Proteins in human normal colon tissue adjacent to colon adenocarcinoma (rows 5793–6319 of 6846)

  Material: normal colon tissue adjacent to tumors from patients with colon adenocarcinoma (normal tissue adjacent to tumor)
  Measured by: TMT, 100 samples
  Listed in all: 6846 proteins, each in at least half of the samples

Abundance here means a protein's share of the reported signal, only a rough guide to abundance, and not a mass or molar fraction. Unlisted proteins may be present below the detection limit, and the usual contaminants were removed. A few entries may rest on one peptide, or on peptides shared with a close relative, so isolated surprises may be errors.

gene	share (ppm)	seen_in
GNB1L	5	79/100
ZDHHC3	5	88/100
MED25	5	95/100
KIF3A	5	82/100
UBP1	5	95/100
ENSG00000160818	5	95/100
DSN1	5	78/100
SLC2A4	5	85/100
SELENOI	5	100/100
NOP53	5	82/100
SERPINB10	5	87/100
SOS1	5	94/100
RMND1	5	100/100
ANKRD54	5	82/100
CHD1	5	93/100
TMEM201	4.9	88/100
CLRN3	4.9	89/100
ACY1	4.9	79/100
PLSCR3	4.9	96/100
COL7A1	4.9	67/100
IGLV2-11	4.9	60/100
AGAP1	4.9	78/100
ESAM	4.9	81/100
HLA-DQA1	4.9	81/100
SLC16A7	4.9	80/100
PTPRG	4.9	79/100
VSIG2	4.8	79/100
TMEM176B	4.8	73/100
NDE1	4.8	84/100
ERCC3	4.8	74/100
GK	4.8	88/100
TRIM32	4.8	83/100
ENSG00000275183	4.8	75/100
GUCY2C	4.8	90/100
L1TD1	4.8	76/100
MFSD1	4.8	100/100
CYP4F12	4.8	84/100
DAAM1	4.8	78/100
OTUD7B	4.8	91/100
DPCD	4.8	92/100
DHX32	4.7	94/100
PATJ	4.7	78/100
POP7	4.7	71/100
GAL3ST4	4.7	57/100
SH3BP4	4.7	89/100
POFUT2	4.7	80/100
SQLE	4.7	84/100
RNF25	4.7	91/100
EEF2K	4.7	88/100
TRMT2A	4.7	95/100
ARVCF	4.7	88/100
NOTCH2	4.7	81/100
EPSTI1	4.7	93/100
ARFGEF3	4.7	100/100
DYRK1A	4.7	80/100
STARD7	4.6	89/100
REPS2	4.6	76/100
MT-ND2	4.6	100/100
TOM1L1	4.6	72/100
B4GALT7	4.6	58/100
CD2	4.6	85/100
LRRC41	4.6	86/100
LENG8	4.6	88/100
UBE2D3	4.6	81/100
NSUN4	4.6	79/100
ARB2A	4.6	83/100
FCGR2B	4.6	88/100
RTN1	4.6	85/100
ELOF1	4.6	83/100
PHACTR2	4.6	81/100
JAG1	4.6	69/100
JTB	4.6	76/100
PCDH7	4.6	92/100
FGGY	4.6	77/100
YIPF2	4.6	96/100
PPM1B	4.6	80/100
RETREG2	4.6	86/100
SLC25A25	4.6	65/100
PHYKPL	4.6	94/100
RAB20	4.6	100/100
CPZ	4.6	80/100
UTP25	4.6	93/100
RPF1	4.6	88/100
GPRIN3	4.5	94/100
ENSG00000285025	4.5	87/100
TMCC3	4.5	95/100
SST	4.5	68/100
CD99L2	4.5	71/100
CCDC137	4.5	61/100
DUS2	4.5	84/100
CRABP2	4.5	80/100
SPECC1L	4.5	80/100
ABCD1	4.5	79/100
CMC4	4.5	69/100
IRS1	4.5	64/100
PLCB2	4.5	92/100
LETMD1	4.5	76/100
PISD	4.5	89/100
ATRAID	4.5	84/100
ORC2	4.5	79/100
ASCC1	4.5	91/100
PUM2	4.5	95/100
CCDC88C	4.4	86/100
SPIN1	4.4	70/100
TRMU	4.4	71/100
CHMP4C	4.4	66/100
PHF10	4.4	85/100
TSPAN9	4.4	100/100
HIKESHI	4.4	72/100
MTMR10	4.4	64/100
CTSK	4.4	83/100
ISYNA1	4.4	81/100
USP54	4.4	61/100
WIPI1	4.4	73/100
SLC31A1	4.3	93/100
ENSG00000130723	4.3	87/100
SLC7A5	4.3	83/100
RICTOR	4.3	84/100
NEK3	4.3	100/100
NXT1	4.3	82/100
NSMAF	4.3	71/100
IL33	4.3	79/100
VMA21	4.3	91/100
TTC7B	4.2	77/100
TCAF1	4.2	89/100
MAZ	4.2	86/100
AMY2A	4.2	82/100
HBZ	4.2	64/100
APOBEC3C	4.2	73/100
RREB1	4.2	78/100
FRMD8	4.2	69/100
OSBPL10	4.2	81/100
WDR20	4.2	58/100
RBM4	4.2	55/100
CPB1	4.2	70/100
CGREF1	4.2	70/100
CDK13	4.2	90/100
PIK3CB	4.2	67/100
PBK	4.2	75/100
NGEF	4.1	91/100
BNIP2	4.1	83/100
PTPRCAP	4.1	77/100
ARF1	4.1	94/100
ACE2	4.1	95/100
PRSS8	4.1	72/100
IGLV3-21	4.1	62/100
RPP40	4.1	100/100
PPP2R2D	4.1	73/100
COBL	4.1	71/100
STX10	4.1	64/100
SH3PXD2A	4.1	89/100
B3GNT7	4.1	72/100
NTAN1	4.1	76/100
RGL2	4	96/100
ARHGAP30	4	90/100
SLU7	4	61/100
RFLNA	4	59/100
CTU2	4	88/100
ZNF740	4	88/100
MMP8	4	87/100
CMIP	4	87/100
HERPUD1	4	73/100
JUND	4	82/100
FAM3B	4	51/100
ARHGAP6	4	76/100
MED16	4	89/100
EBP	4	69/100
ATP6V0A2	4	89/100
C15orf40	4	93/100
DCUN1D3	4	82/100
GSTM4	4	92/100
NBL1	4	79/100
E2F4	4	74/100
ANKZF1	4	73/100
TUBGCP4	4	62/100
PHF8	4	84/100
BCL7C	4	76/100
KIF23	4	84/100
FBXL20	3.9	79/100
GMEB1	3.9	93/100
HOMER3	3.9	84/100
PEX5	3.9	84/100
ZMYND11	3.9	67/100
MCRIP2	3.9	82/100
PITPNM1	3.9	74/100
COLEC12	3.9	64/100
PDZD8	3.9	87/100
HSD3B7	3.9	73/100
PRR12	3.9	87/100
YEATS4	3.9	77/100
HAPLN3	3.9	79/100
DYM	3.9	83/100
FAM8A1	3.9	61/100
NEFL	3.8	67/100
LRRC20	3.8	89/100
KRTCAP2	3.8	81/100
RAPGEF2	3.8	100/100
NOL8	3.8	65/100
RNF2	3.8	80/100
SHBG	3.8	86/100
CHI3L1	3.8	76/100
OASL	3.8	83/100
MUC12	3.8	69/100
RFX1	3.8	88/100
MRPL36	3.8	72/100
CHP2	3.8	75/100
ZMYM3	3.8	81/100
POLR3C	3.8	95/100
TTYH3	3.8	81/100
LAGE3	3.8	62/100
FBXO2	3.8	84/100
ARMCX1	3.8	62/100
PGPEP1	3.8	88/100
CYSTM1	3.8	57/100
CRTC1	3.8	76/100
EIF1AD	3.8	61/100
SEL1L3	3.8	78/100
TMEM45B	3.8	71/100
MRPS18C	3.8	74/100
PRPF39	3.8	75/100
RAF1	3.7	82/100
TMEM181	3.7	88/100
SUDS3	3.7	76/100
NMT2	3.7	84/100
ERI1	3.7	82/100
RBM45	3.7	79/100
PRIM2	3.7	95/100
MINDY3	3.7	92/100
PTPRS	3.7	74/100
ZNF74	3.7	76/100
PHACTR4	3.7	80/100
OTUD4	3.7	83/100
UNC119B	3.7	61/100
CA13	3.7	88/100
NOX1	3.7	70/100
ITGB6	3.7	74/100
TK1	3.7	69/100
SI	3.7	63/100
SCARA5	3.7	79/100
SSPN	3.7	79/100
STK17B	3.7	78/100
MSL1	3.6	86/100
NDUFAF8	3.6	69/100
DFFB	3.6	88/100
SMAD3	3.6	73/100
DHX57	3.6	75/100
LPIN1	3.6	82/100
C5AR1	3.6	78/100
ZNF830	3.6	69/100
Mgu	3.6	69/100
COX14	3.6	70/100
SPATS2	3.6	90/100
LDLRAP1	3.6	78/100
SP110	3.6	89/100
VKORC1	3.6	69/100
RAP1GAP2	3.6	75/100
JUNB	3.6	76/100
MEI1	3.6	79/100
GRHL2	3.6	81/100
RECK	3.5	77/100
LIMD2	3.5	63/100
TRMT61B	3.5	87/100
ABRAXAS1	3.5	72/100
XPNPEP2	3.5	72/100
MST1R	3.5	78/100
CASQ2	3.5	83/100
TJAP1	3.5	73/100
NFKBIE	3.5	86/100
PSMG4	3.5	77/100
KMT2D	3.5	77/100
MTG2	3.5	71/100
TMEM19	3.5	61/100
SLC5A1	3.5	71/100
NBEAL1	3.5	84/100
DENND3	3.5	96/100
MCUB	3.5	81/100
FMN1	3.5	81/100
SLC35A2	3.5	71/100
ADGRG1	3.4	93/100
PRKAR1B	3.4	100/100
TPX2	3.4	69/100
ELP6	3.4	68/100
EXOC3L2	3.4	72/100
ZNF703	3.4	82/100
TRAF5	3.4	75/100
MED29	3.4	68/100
PARVG	3.4	84/100
PHF1	3.4	87/100
MCM3AP	3.4	83/100
OXNAD1	3.4	75/100
TCP11L1	3.4	90/100
NOS1	3.4	66/100
CGAS	3.4	74/100
EED	3.4	89/100
CNOT7	3.4	89/100
ADAM15	3.4	61/100
HSPA1L	3.4	54/100
SLC35E1	3.4	64/100
ENSG00000160404	3.4	78/100
GUCA2A	3.4	91/100
EIF4EBP1	3.4	65/100
IYD	3.3	97/100
C1D	3.3	73/100
STAMBPL1	3.3	78/100
BOLA1	3.3	77/100
MTA3	3.3	74/100
RUFY2	3.3	72/100
ESPN	3.3	71/100
CDK7	3.3	82/100
ATXN7L3B	3.3	69/100
ZNF384	3.3	79/100
GALC	3.3	81/100
SULT2B1	3.3	66/100
CDKN2AIPNL	3.3	69/100
ENTPD2	3.3	85/100
SEC61G	3.3	96/100
USP34	3.3	92/100
TMEM59	3.3	100/100
TAF5	3.3	71/100
ZAP70	3.3	73/100
POLR3D	3.3	69/100
NF2	3.3	81/100
IGLV10-54	3.3	56/100
RASA3	3.3	81/100
TRIM5	3.3	74/100
PIK3CA	3.3	81/100
NFIB	3.3	66/100
ZNF593	3.3	75/100
CADM4	3.3	68/100
PHKA2	3.2	69/100
UGT8	3.2	66/100
HPS6	3.2	76/100
ALG6	3.2	51/100
AP5Z1	3.2	80/100
SLC9A3	3.2	74/100
TFDP1	3.2	93/100
RHBDF1	3.2	59/100
PDSS2	3.2	87/100
GRK6	3.2	69/100
IRF4	3.2	82/100
PCNT	3.2	74/100
DDX49	3.2	100/100
AP3M2	3.2	98/100
OSBPL5	3.2	90/100
SLC66A3	3.2	71/100
THAP12	3.2	76/100
C11orf98	3.2	62/100
ZFAND6	3.2	77/100
ANKLE2	3.2	77/100
RASAL2	3.2	71/100
ALG8	3.2	80/100
ISG20L2	3.2	74/100
IGHV3-38	3.2	68/100
INTS12	3.2	66/100
MBOAT1	3.2	70/100
SCARB1	3.1	99/100
UCK2	3.1	66/100
KIF11	3.1	88/100
GTF2H1	3.1	93/100
SLC11A2	3.1	57/100
IQSEC1	3.1	75/100
ORC4	3.1	86/100
CD5	3.1	85/100
MAGI1	3.1	65/100
SUMF1	3.1	94/100
DMXL2	3.1	78/100
FASTKD1	3.1	94/100
RAB3B	3.1	67/100
CD4	3.1	91/100
DAPK1	3.1	60/100
SLC12A6	3.1	73/100
CREG1	3.1	69/100
STK11IP	3.1	69/100
USF1	3.1	87/100
INTS15	3.1	80/100
HMGXB4	3.1	71/100
ABI2	3.1	72/100
SPC24	3.1	68/100
UNC13B	3	73/100
CTIF	3	69/100
BTN3A3	3	94/100
DPH5	3	51/100
DNAJC30	3	78/100
CDC42SE2	3	70/100
TRIM24	3	88/100
NAF1	3	100/100
SMC5	3	76/100
KCNMB1	3	73/100
EPHA2	3	94/100
RILPL1	3	83/100
MCL1	3	85/100
HIRIP3	3	76/100
ALG12	3	74/100
FBXL18	3	74/100
RNF169	3	64/100
ATP11C	3	77/100
NAIP	3	61/100
MAPK8	2.9	64/100
PARD6B	2.9	76/100
PNPLA4	2.9	64/100
SLC12A4	2.9	76/100
CCM2	2.9	68/100
APBB2	2.9	67/100
TMEM9B	2.9	62/100
KLHL42	2.9	79/100
LPIN3	2.9	93/100
SNRNP27	2.9	71/100
SESTD1	2.9	74/100
PIEZO1	2.9	72/100
IRAK1	2.9	82/100
CASKIN2	2.9	74/100
UXS1	2.9	86/100
ATP7A	2.9	67/100
KIAA0319L	2.9	83/100
MYL4	2.9	63/100
RSBN1	2.9	68/100
CCDC80	2.9	81/100
IGF1R	2.9	69/100
ZNF574	2.9	83/100
PPP1R3D	2.9	95/100
RIPK2	2.9	67/100
TARBP1	2.9	58/100
DMXL1	2.8	95/100
REP15	2.8	68/100
FMNL2	2.8	68/100
EMILIN3	2.8	63/100
CDC42SE1	2.8	72/100
FETUB	2.8	63/100
RAD51B	2.8	71/100
FGR	2.8	75/100
MCF2L	2.8	65/100
SARAF	2.8	63/100
POLR1F	2.8	62/100
CNOT4	2.8	71/100
CDH5	2.8	56/100
SBF2	2.8	64/100
CASP2	2.8	95/100
SLC5A6	2.8	94/100
RIN1	2.8	84/100
NFX1	2.8	59/100
C1orf174	2.8	87/100
GZMK	2.8	68/100
FPGS	2.8	82/100
HPS5	2.8	52/100
ENSG00000141858	2.8	66/100
LIX1L	2.8	56/100
XPO6	2.8	75/100
SPG11	2.8	84/100
LMTK2	2.8	77/100
CHM	2.8	66/100
PHYHD1	2.7	59/100
RBPMS2	2.7	77/100
TMED7	2.7	60/100
IFRD2	2.7	87/100
SYT1	2.7	68/100
POLR3E	2.7	67/100
ABHD5	2.7	90/100
C2CD2	2.7	91/100
LIAT1	2.7	68/100
IGKV1-16	2.7	52/100
CEACAM8	2.7	65/100
ENSG00000024862	2.7	80/100
USP3	2.7	66/100
MED21	2.7	88/100
PHRF1	2.6	72/100
C1orf21	2.6	68/100
CHCHD7	2.6	62/100
UTP23	2.6	62/100
RBM15B	2.6	68/100
NOS1AP	2.6	61/100
LCK	2.6	91/100
CDH2	2.6	73/100
FAM210A	2.6	65/100
NUP42	2.6	94/100
ITGA4	2.6	74/100
UVRAG	2.6	70/100
ATG2B	2.6	51/100
PALS1	2.6	65/100
TSPAN31	2.6	68/100
SELENOT	2.6	77/100
PPP1R37	2.6	69/100
UCKL1	2.6	72/100
MAPK1IP1L	2.6	52/100
TSEN34	2.6	87/100
LIME1	2.5	76/100
EIF4E3	2.5	78/100
PARD3B	2.5	85/100
SCYL3	2.5	95/100
BUD13	2.5	68/100
SIPA1L3	2.5	74/100
RRAGA	2.5	62/100
RPP14	2.5	84/100
PI4KB	2.5	54/100
RPP25L	2.5	80/100
IBTK	2.5	84/100
TYROBP	2.5	65/100
GSDME	2.5	76/100
DHPS	2.5	88/100
TAF4	2.5	78/100
SENP8	2.5	76/100
FTSJ1	2.5	69/100
ISCA1	2.5	72/100
GDAP2	2.5	80/100
ICA1	2.5	65/100
WDFY4	2.5	85/100
PXMP4	2.4	52/100
ENPEP	2.4	58/100
RCOR3	2.4	76/100
CCDC88B	2.4	62/100
PARG	2.4	72/100
MADD	2.4	72/100
GAMT	2.4	73/100
ERBB3	2.4	69/100
PLXND1	2.4	89/100
KLC1	2.4	66/100
CRYBA2	2.4	53/100
JMY	2.4	65/100
FAM83F	2.4	80/100
CYLD	2.4	72/100
CACUL1	2.4	67/100
NPL	2.3	76/100
ASPA	2.3	64/100
MACC1	2.3	69/100
SFT2D3	2.3	56/100
MTO1	2.3	60/100
RSBN1L	2.3	60/100
KCTD21	2.3	94/100